Srsf1 Serine/arginine-rich splicing factor 1, Rattus norvegicus

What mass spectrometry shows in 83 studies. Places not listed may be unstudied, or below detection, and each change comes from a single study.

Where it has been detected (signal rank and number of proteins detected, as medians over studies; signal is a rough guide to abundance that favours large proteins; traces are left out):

* heart primordium | no. 77 of 7200 (1 study)
* primitive heart tube | no. 130 of 7100 (1 study)
* R28 cells | no. 160 of 4200 (1 study)
* INS-1 cells | no. 220 of 5000 (1 study)
* thymus | no. 200 of 3800 (1 study)
* atrial cardiomyocytes | no. 240 of 4400 (1 study)
* ependymal cells | no. 140 of 1100 (1 study)
* testis | no. 300 of 4400 (2 studies, 270 to 320)
* oligodendrocyte precursor cells | no. 280 of 3400 (1 study)
* INS-1E cells | no. 400 of 6300 (2 studies)
* submandibular gland | no. 350 of 4700 (1 study)
* glomerulus | no. 420 of 6200 (1 study)
* lung | no. 500 of 7600 (2 studies, 450 to 540)
* bone marrow mesenchymal stromal cells | no. 560 of 7300 (1 study)
* visual cortex | no. 300 of 1900 (1 study)
* kidney tubules | no. 530 of 5900 (1 study)
* PC12 cells | no. 450 of 3700 (2 studies, 280 to 620)
* medial prefrontal cortex | no. 500 of 4500 (1 study)
* cardiomyocytes | no. 470 of 4000 (3 studies, 270 to 1100)
* astrocytes | no. 480 of 3700 (1 study)
* cultured neuronal cells | no. 660 of 6300 (1 study)
* kidney | no. 690 of 6200 (4 studies, 340 to 700)
* RCS cells | no. 510 of 3400 (1 study)
* nucleus accumbens | no. 750 of 5900 (2 studies, 650 to 840)
* colon | no. 420 of 1800 (1 study)
* NR8383 cells | no. 850 of 6000 (1 study)
* trigeminal ganglion | no. 820 of 4800 (1 study)
* cerebral cortex | no. 770 of 3900 (1 study)
* cerebellum molecular layer | no. 900 of 5100 (1 study)
* cortical neurons | no. 720 of 3300 (2 studies, 260 to 1200)
* hippocampus | no. 840 of 4400 (9 studies, middle half 690 to 920)
* brain | no. 780 of 3600 (4 studies, 470 to 1100)
* spermatids | no. 900 of 4200 (1 study)
* cardiomyocyte-neuron co-culture | no. 690 of 2500 (1 study)
* spermatocytes | no. 910 of 4300 (1 study)
* heart | no. 980 of 4600 (5 studies, 850 to 1300)
* medial amygdala | no. 980 of 4500 (1 study)
* skeletal muscle | no. 860 of 3400 (1 study)
* biotube graft | no. 590 of 1600 (1 study)
* bronchoalveolar lavage fluid | no. 500 of 1100 (1 study)
* cardiac fibroblasts | no. 820 of 2800 (1 study)
* liver | no. 950 of 3600 (8 studies, middle half 720 to 1200)
* spinal cord | no. 1300 of 6700 (2 studies, 1000 to 1700)
* cerebellar white matter | no. 1100 of 4900 (1 study)
* neurointermediate lobe of pituitary | no. 1500 of 7400 (2 studies, 1400 to 1600)
* left atrium | no. 1400 of 5600 (1 study)
* right atrium | no. 1400 of 5700 (1 study)
* heart left ventricle | no. 1100 of 3300 (4 studies, 640 to 1300)
* liver microtissues | no. 580 of 880 (1 study)
* neocortex | no. 1100 of 3300 (1 study)
* frontal cortex | no. 1500 of 5800 (2 studies, 890 to 2200)
* prostate | no. 1300 of 3900 (1 study)
* left ventricle | no. 1500 of 5400 (1 study)
* Sertoli cells | no. 1400 of 4400 (1 study)
* spinal dorsal horn | no. 910 of 1700 (1 study)
* right ventricle | no. 1800 of 5300 (1 study)
* primary hepatocytes | no. 1100 of 2200 (1 study)

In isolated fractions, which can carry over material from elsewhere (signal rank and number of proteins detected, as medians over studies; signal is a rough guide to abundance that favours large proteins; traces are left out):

* forebrain, nucleus | no. 11 of 850 (1 study)
* INS-1E cells, nucleus | no. 78 of 9300 (1 study)
* liver, microsomes | no. 420 of 5400 (1 study)
* cardiomyocytes, membranes and myofilaments | no. 380 of 1500 (1 study)
* INS-1E cells, membranes | no. 1200 of 9300 (1 study)
* cultured neuronal cells, culture medium | no. 660 of 2900 (1 study)
* hippocampus, synaptoneurosomes | no. 830 of 3800 (1 study)
* L6 myoblasts, membranes | no. 1100 of 6200 (1 study)

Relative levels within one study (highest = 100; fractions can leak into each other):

* testis 100, kidney 52, lung 49, skeletal muscle 30
* testis 100, brain 60, kidney 59, liver 45
* fractions of INS-1E cells: nucleus 100, whole 12, membranes 4, cytoplasm 1

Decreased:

* 1 day of differentiation vs undifferentiated myoblasts [membrane-enriched fraction of rat L6 myoblast cell line differentiated into myotubes]: 1.5× (n=3)
* 7-day myotubes vs undifferentiated myoblasts [membrane-enriched fraction of rat L6 myoblast cell line differentiated into myotubes]: 1.7× (n=3)

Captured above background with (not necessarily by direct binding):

* UV crosslinked vs non-crosslinked, phenylephrine-treated cells [RNA-interactome-capture pull-downs from cultured neonatal rat cardiomyocytes]: 3.4× (n=2)
* wild-type 14-3-3 pull-down vs K49E mutant 14-3-3 pull-down, both with vehicle [GST-14-3-3 epsilon pull-downs from cortical neuron lysate of embryonic rats]: 4.8× (n=3)

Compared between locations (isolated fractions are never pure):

* cytoplasm vs total lysate [Rattus norvegicus INS-1E cells]: 55× lower (n=3)
* membrane fraction vs total lysate [Rattus norvegicus INS-1E cells]: 4.2× lower (n=3)
* nucleus vs total lysate [Rattus norvegicus INS-1E cells]: 7.1× higher (n=3)
* leg muscle vs kidney [Rattus norvegicus]: 1.6× lower (n=4)
* testis vs kidney [Rattus norvegicus]: 1.9× higher (n=4)
* testis vs liver [Rattus norvegicus]: 2.2× higher (n=3)

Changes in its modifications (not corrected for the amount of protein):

* S199 phosphorylation (D4A9L2): hyperosmotic stress vs untreated [differentiated rat L6 myotubes]: 1.8× lower (n=3)
* S201 phosphorylation (D4A9L2): hyperosmotic stress vs untreated [differentiated rat L6 myotubes]: 1.8× lower (n=3)
* S205 phosphorylation (D4A9L2): hyperosmotic stress vs untreated [differentiated rat L6 myotubes]: 14× lower (n=3)